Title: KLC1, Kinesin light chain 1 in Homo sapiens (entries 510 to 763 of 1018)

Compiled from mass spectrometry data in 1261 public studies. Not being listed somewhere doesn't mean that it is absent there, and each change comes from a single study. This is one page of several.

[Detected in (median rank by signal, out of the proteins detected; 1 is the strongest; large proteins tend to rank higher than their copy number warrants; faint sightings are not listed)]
monocyte-derived macrophages	#1500 of 4300 (9 studies, middle half 1100 to 1800)
DU145 cells	#1800 of 6200 (2 studies, 940 to 2600)
JHOC-5 cells	#1900 of 6900 (2 studies, 1500 to 2300)
cardiac organoids	#1600 of 5200 (2 studies, 1500 to 1700)
mature monocyte-derived dendritic cells (Homo sapiens with human herpesvirus 1)	#1400 of 3800 (1 study)
THP-1 cells	#1500 of 4600 (18 studies, middle half 1100 to 1800)
QH cells	#1400 of 3500 (1 study)
MDA-MB-468 cells	#1700 of 5600 (5 studies, 1300 to 2800)
CHP-212 cells	#1000 of 1900 (1 study)
colon cancer cells	#1800 of 6100 (1 study)
adipose-derived stem cells	#1300 of 3100 (1 study)
786-O cells	#1100 of 2200 (1 study)
HFE145 cells	#1100 of 2400 (1 study)
LP-1 cells	#2100 of 8100 (1 study)
AGS cells	#1700 of 5300 (3 studies, 1300 to 1900)
H1792 cells	#1200 of 2900 (1 study)
2102Ep cells	#1300 of 3200 (1 study)
blood	#1400 of 3400 (1 study)
iPSC-derived cardiomyocyte differentiation culture	#1500 of 4400 (1 study)
honeycomb cyst airway	#1400 of 3500 (1 study)
JSQ-3 cells	#1300 of 3300 (1 study)
heart left ventricle	#1500 of 4300 (4 studies, 1200 to 1900)
low-density neutrophils	#1300 of 3200 (1 study)
OV81.2 cells	#2000 of 7200 (1 study)
Capan-2 cells	#1100 of 2400 (3 studies, 860 to 1300)
RH36 cells	#1500 of 4300 (1 study)
granulosa cells	#1500 of 4000 (4 studies, 1200 to 1700)
oral squamous cell carcinoma tissue	#960 of 1700 (1 study)
left atrial appendage	#1100 of 2200 (1 study)
interventricular septum	#1700 of 5400 (1 study)
left ventricle	#1600 of 4700 (4 studies, 1300 to 2800)
placental villi	#1300 of 3200 (1 study)
MDA-MB-415 cells	#1500 of 4000 (1 study)
ReN-derived astrocytes	#1100 of 2300 (1 study)
blood serum	#860 of 1300 (1 study)
soleus muscle	#1400 of 3600 (1 study)
high-grade glioma	#1400 of 3500 (2 studies, 1300 to 1500)
MV4-11 cells	#1900 of 6700 (5 studies, 1300 to 2200)
diffuse intrinsic pontine glioma cells	#1200 of 2600 (1 study)
AMO-1 cells	#1500 of 3900 (2 studies, 740 to 2200)
dentate gyrus	#1700 of 4900 (1 study)
skeletal muscle	#1400 of 3700 (6 studies, 910 to 2700)
iPSC-derived macrophages	#1600 of 4500 (4 studies, 1000 to 1800)
SKM-1 cells	#1800 of 6000 (1 study)
teratoma	#1400 of 3400 (1 study)
OCI cells	#1300 of 2900 (1 study)
PC-3 and PC-3M cells	#1200 of 2600 (1 study)
bone marrow plasma cells	#1700 of 4900 (2 studies, 840 to 2500)
melanoma	#2100 of 7300 (3 studies, 1300 to 3100)
trophectoderm-like cells	#2200 of 8600 (1 study)
epidermis	#1000 of 1900 (1 study)
Hep3B2.1-7 cells	#2000 of 6600 (1 study)
MEG-01 cells	#2100 of 7300 (2 studies, 1700 to 2400)
MCF10A cells	#1800 of 5600 (9 studies, middle half 1500 to 1800)
femoral artery	#1500 of 3600 (1 study)
A431 cells	#2200 of 7900 (3 studies, 2200 to 5000)
SUIT-2.028 cells	#1000 of 1700 (1 study)
MKN cells	#1200 of 2200 (1 study)
K562 cells	#1900 of 6100 (19 studies, middle half 1400 to 2600)
colon mucosa	#1700 of 4600 (2 studies, 1600 to 1700)
HGEK-16 gingival keratinocytes (Homo sapiens with Aggregatibacter actinomycetemcomitans)	#1400 of 3300 (1 study)
SNU-387 cells	#2000 of 6300 (2 studies, 1600 to 2300)
liver spheroids	#1900 of 5900 (1 study)
lung	#1400 of 3400 (7 studies, 650 to 4800)
MelJuSo cells	#1800 of 5000 (2 studies, 1500 to 2000)
articular chondrocytes	#2100 of 7200 (1 study)
H460 cells	#1700 of 4800 (2 studies, 1600 to 1900)
parietal cortex	#1500 of 3700 (1 study)
lung tumor	#1600 of 4100 (4 studies, 790 to 4600)
SCC61 cells	#1400 of 3300 (1 study)
Caki-1 cells	#1300 of 2800 (2 studies, 1200 to 1500)
epithelium overlying fibroblastic foci	#1300 of 2500 (1 study)
placental villi (Homo sapiens with Zika virus)	#1400 of 3200 (1 study)
blood neutrophils	#1500 of 3500 (8 studies, middle half 1000 to 1500)
hematopoietic stem cells	#1500 of 3500 (1 study)
NB4 cells	#1800 of 4900 (2 studies, 1300 to 2300)
colon organoids	#2200 of 7500 (1 study)
right ventricle myocardium	#1300 of 2600 (1 study)
cytotrophoblast progenitor cells	#1400 of 2900 (1 study)
T cells	#1600 of 3900 (6 studies, 1100 to 2300)
LGG275 astrocytoma cells	#1900 of 5300 (1 study)
glioma stem cells	#1900 of 5300 (2 studies, 1800 to 1900)
esophagus	#1900 of 5800 (3 studies, 1500 to 2900)
paraganglioma	#1500 of 3500 (1 study)
HMy2.C1R cells	#2200 of 7700 (1 study)
HT-29 cells	#2300 of 8300 (4 studies, 1300 to 3600)
CD8+ T cells	#1300 of 2500 (2 studies, 1200 to 1400)
CD4+ CAR-T cells	#1800 of 5100 (1 study)
mobilized peripheral blood CD34+ cells	#2400 of 8300 (1 study)
Burkitt lymphoma tumor	#1800 of 4900 (1 study)
temporal artery	#1700 of 4200 (1 study)
kidney tubulointerstitium	#2100 of 6800 (1 study)
MNT-1 cells	#2000 of 5800 (2 studies, 1100 to 2800)
HGEK-16 gingival keratinocytes (Homo sapiens with Aggregatibacter aphrophilus with Aggregatibacter actinomycetemcomitans)	#1500 of 3300 (1 study)
myocardium	#2000 of 6000 (1 study)
HepG2 cells	#2000 of 6200 (19 studies, middle half 1600 to 2400)
3D bone model	#1500 of 3300 (1 study)
tonsil	#1800 of 5000 (1 study)
Huh1 cells	#2000 of 5900 (2 studies, 1100 to 2900)
glioblastoma stem cells	#1500 of 3400 (1 study)
HGEK-16 gingival keratinocytes	#1500 of 3100 (1 study)
bronchoalveolar lavage fluid	#1800 of 4600 (1 study)
bone marrow leukemic blasts	#1200 of 2200 (1 study)
left ventricle myocardium	#1400 of 2700 (1 study)
CD8+ CAR-T cells	#2100 of 6400 (1 study)
thyroid gland	#1700 of 4100 (2 studies, 1500 to 2000)
tear fluid	#1500 of 3100 (4 studies, 1300 to 1900)
proximal tubular epithelial cells	#2100 of 6400 (1 study)
HGEK-16 gingival keratinocytes (Homo sapiens with Aggregatibacter aphrophilus)	#1600 of 3300 (1 study)
induced hepatocytes	#2100 of 5900 (1 study)
H4 neuroglioma cells	#1600 of 3500 (1 study)
KYSE-270 cells	#2500 of 8300 (1 study)
tumor interstitial fluid	#1300 of 2200 (1 study)
EBC-1 cells	#1900 of 5000 (2 studies, 670 to 3200)
OE19 cells	#1600 of 3200 (1 study)
mural thrombus	#1100 of 1700 (1 study)
alveolar type 2 epithelial cells	#1400 of 2600 (1 study)
Caco-2 cells	#2000 of 5200 (5 studies, 1500 to 3300)
Purkinje cells	#1600 of 3400 (1 study)
SUP-T1 cells	#1400 of 2700 (2 studies, 1300 to 1600)
ventricular zone	#1400 of 2600 (1 study)
head and neck squamous cell carcinoma tumor	#2700 of 9200 (1 study)
T47D cells	#1900 of 4800 (7 studies, 790 to 2800)
A431/CCKBR cells	#1700 of 3500 (1 study)
Huh7 cells (Homo sapiens with SARS coronavirus)	#2300 of 6500 (1 study)
circulating osteoprogenitor cells	#1500 of 2900 (1 study)
KM12 cells	#2100 of 5500 (2 studies, 910 to 3300)
colorectal tumor	#2400 of 7000 (2 studies, 1600 to 3100)
SK-MEL-239 cells	#2000 of 4700 (1 study)
exocrine pancreas parenchyma	#2200 of 5900 (1 study)
right atrial appendage	#1800 of 3900 (1 study)
OE33 cells	#1900 of 4600 (2 studies, 1400 to 2500)
BxPC-3 cells	#1700 of 3300 (3 studies, 990 to 1700)
C1R cells	#1400 of 2200 (1 study)
sonicate fluid	#1500 of 2700 (1 study)
HepAD38 cells	#1900 of 4400 (1 study)
visceral adipose tissue	#1400 of 2400 (2 studies, 1200 to 1600)
exocrine pancreas	#2200 of 5800 (2 studies, 1900 to 2600)
prostate cancer cells	#2500 of 7100 (3 studies, 1200 to 4800)
SF188 cells	#1500 of 2800 (1 study)
hESC-derived organoids	#2500 of 7200 (1 study)
Calu-3 cells	#2600 of 7400 (2 studies, 2500 to 2600)
adipocytes	#1800 of 3700 (2 studies, 1600 to 2000)
small airway	#1500 of 2600 (1 study)
sperm	#2100 of 5000 (5 studies, 840 to 3400)
HFF cells infected with parasites (Toxoplasma gondii with Homo sapiens)	#1900 of 4000 (1 study)
occipital cortex	#1900 of 3800 (1 study)
C3A cells	#1800 of 3400 (1 study)
pancreatic stroma	#1400 of 2000 (1 study)
NIH:OVCAR-3 cells	#2100 of 4900 (1 study)
PL45 cells	#1500 of 2500 (1 study)
epithelial cells	#1600 of 2900 (1 study)
germinal vesicle oocytes	#2400 of 6000 (1 study)
limbal epithelial stem cells	#2000 of 4100 (1 study)
pancreatic ductal adenocarcinoma xenograft (Homo sapiens with Mus musculus)	#1600 of 2800 (1 study)
acute myeloid leukemia cells	#2000 of 4300 (1 study)
skin	#1900 of 3700 (7 studies, 1300 to 2500)
naive T cells	#2300 of 5400 (1 study)
oral squamous cell carcinoma	#2100 of 4600 (1 study)
differentiated neurons	#1800 of 3200 (1 study)
CD4+CCR6+ T cells	#2200 of 5000 (1 study)
breast tumor	#1900 of 3700 (6 studies, 1400 to 2600)
CaOV3 cells	#2200 of 5000 (1 study)
kidney organoids	#1900 of 3800 (2 studies, 1700 to 2200)
pancreas	#2500 of 6300 (2 studies, 1800 to 3100)
ABC-1 cells	#1800 of 3300 (1 study)
P12-ICHIKAWA cells	#1800 of 3300 (1 study)
patient-derived tumoroids	#2600 of 6600 (1 study)
SK-BR-3 cells	#2400 of 5700 (2 studies, 1600 to 3100)
SU.86.86 cells	#2900 of 7900 (1 study)
MKN45 cells	#1600 of 2400 (1 study)
occipital artery	#2100 of 4200 (1 study)
pluripotent stem cells	#2400 of 5600 (1 study)
HD-MB03 cells	#2100 of 4300 (2 studies, 2100 to 2200)
SW1463 cells	#3000 of 8600 (1 study)
KURAMOCHI cells	#2300 of 5100 (1 study)
NUGC cells	#1600 of 2200 (1 study)
2-cell embryo	#2600 of 6100 (1 study)
ChiPS4 cells	#2100 of 3900 (1 study)
urinary bladder	#2300 of 4600 (1 study)
thymus	#1900 of 3100 (1 study)
peripheral blood leukocytes	#2200 of 4100 (1 study)
H4 cells	#2400 of 5100 (1 study)
CD4+ T cells	#3000 of 7700 (2 studies, 1100 to 4900)
adrenal gland	#2800 of 6900 (2 studies, 2800 to 2900)
MUTZ-3 cells	#2200 of 4200 (1 study)
transplanted colon organoids	#2300 of 4700 (1 study)
SeAx cells	#2000 of 3500 (1 study)
craniopharyngioma	#2100 of 3600 (1 study)
MM.1S cells	#2500 of 5400 (7 studies, 860 to 3900)
tumor-associated macrophages	#2400 of 4700 (2 studies, 1000 to 3700)
peripheral blood leukemia cells	#2600 of 5600 (3 studies, 1800 to 3000)
heart	#2300 of 4300 (2 studies, 1600 to 3000)
pheochromocytoma cells	#2100 of 3600 (1 study)
vertebra	#2700 of 5700 (1 study)
AML cells	#2800 of 6000 (3 studies, 1900 to 2900)
melanoma tumor	#1900 of 2700 (1 study)
stratum corneum	#2200 of 3500 (1 study)
RCC4 cells	#2900 of 6300 (1 study)
ES-2 cells	#2500 of 4800 (1 study)
epidermis of skin equivalent	#2200 of 3700 (1 study)
regulatory T cells	#2000 of 3100 (1 study)
intestinal organoid monolayers (Homo sapiens with microbial community)	#3000 of 6300 (1 study)
jejunal enteroids	#3100 of 6700 (1 study)
adipose tissue mast cells	#2000 of 3000 (1 study)
subcutaneous adipose tissue	#2400 of 3900 (3 studies, 1400 to 2400)
endometrium	#2400 of 4000 (1 study)
prostate cancer organoids	#3200 of 7100 (1 study)
skull	#2700 of 5100 (1 study)
bile duct	#2600 of 4600 (1 study)
colorectal adenoma	#2800 of 5200 (2 studies, 2400 to 3200)
imBMEP-A cells	#2300 of 3500 (1 study)
HK-2 cells	#2700 of 4600 (2 studies, 2500 to 2800)
NCI-H292 cells	#3000 of 6000 (1 study)
OV231 cells	#3300 of 7200 (1 study)
Huh7 xenograft tumor (Homo sapiens with Mus musculus)	#2600 of 4400 (1 study)
liver	#2700 of 4700 (7 studies, 1100 to 3500)
kidney	#2900 of 5400 (2 studies, 2900 to 3000)
skin tumor	#3300 of 6500 (1 study)
colon goblet cells	#3400 of 6800 (1 study)
chronic lymphocytic leukemia cells	#2500 of 3600 (2 studies, 2000 to 2900)
AML blasts	#3100 of 5800 (2 studies, 2300 to 3900)
peripheral blood AML blasts	#3100 of 5500 (1 study)
CD34+ bone marrow cells	#2700 of 4100 (1 study)
IGROV1 cells	#3000 of 5200 (1 study)
aortic valve	#2600 of 3800 (1 study)
IMR-90 cells	#3700 of 7500 (1 study)
OVSAHO cells	#3100 of 5000 (1 study)
pelvis	#3300 of 5400 (1 study)
kidney cortex	#3600 of 6200 (1 study)
N/TERT-1 keratinocytes	#3800 of 6900 (1 study)
kidney tubules	#3400 of 5000 (1 study)
PEO1 cells	#4100 of 6300 (1 study)

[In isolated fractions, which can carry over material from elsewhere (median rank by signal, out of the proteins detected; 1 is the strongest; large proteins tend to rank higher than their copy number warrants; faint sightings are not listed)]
iPSC-derived cortical neurons, insoluble fraction	#48 of 3200 (1 study)
fibroblasts, cytosol	#230 of 6100 (1 study)
fibroblasts, cytosol (Homo sapiens with Murine respirovirus)	#240 of 5900 (1 study)
iPSC-derived cardiac fibroblast matrix, decellularized extracellular matrix	#420 of 5700 (1 study)
iPSC-derived motor neurons, synaptosomes	#340 of 3300 (1 study)
endothelial cell-pericyte junctions, cell-cell junctions	#160 of 630 (1 study)
HEK293T cells, extracellular vesicles	#420 of 4200 (1 study)
spinal cord, synaptoneurosomes	#520 of 5500 (1 study)
HBEC34-KT cells, culture medium	#510 of 5000 (1 study)
seminal plasma, extracellular vesicles	#350 of 2200 (1 study)
LNCaP cells, extracellular vesicles	#460 of 3800 (1 study)
iPSC-derived astrocytes, extracellular vesicles	#470 of 3600 (1 study)
iPSC-derived astrocytes, extracellular vesicles (Homo sapiens with JC polyomavirus)	#480 of 3600 (1 study)
breast fibroblasts, extracellular vesicles	#340 of 1900 (1 study)
PC-3 cells, extracellular vesicles	#500 of 3600 (1 study)
cerebral cortex, synaptoneurosomes	#640 of 5400 (1 study)
Expi293F cells, extracellular vesicles	#480 of 2900 (1 study)
U937 cells, culture medium	#470 of 2100 (1 study)
MCF-7 cells, extracellular vesicles	#470 of 2100 (1 study)
cerebral organoids, extracellular vesicles	#370 of 1300 (1 study)
MDA-MB-231 cells, sheddome supernatant	#480 of 2100 (1 study)